## Free amino acids in brains of experienced versus new honeybee (Apis mellifera) foragers

Worker honeybees move from tasks inside the hive to foraging as they age. This comparison uses pooled brains of new foragers, collected one to two days after they began foraging, and experienced foragers, collected at least four days after onset. Free amino acids were derivatized with phenyl isothiocyanate and quantified by targeted LC-MS/MS.

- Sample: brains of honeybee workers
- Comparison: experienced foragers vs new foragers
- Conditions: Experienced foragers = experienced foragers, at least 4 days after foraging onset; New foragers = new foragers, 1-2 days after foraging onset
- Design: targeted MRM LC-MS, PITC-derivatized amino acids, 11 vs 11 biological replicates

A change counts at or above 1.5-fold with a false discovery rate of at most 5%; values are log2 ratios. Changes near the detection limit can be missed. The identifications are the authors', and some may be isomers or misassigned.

Of 21 compounds tested, none was higher and 1 lower in “Experienced foragers” than in “New foragers”.

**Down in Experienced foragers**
{"molecule": "Leucine", "log2_fold_change": -0.7, "same_direction_in": "10/11", "q": 0.03}

Leucine, a branched-chain essential amino acid that bees obtain mainly from pollen, is lower in experienced foragers, about 1.7-fold. Foragers came almost entirely from two of the three hives, so colony differences may add to the variation.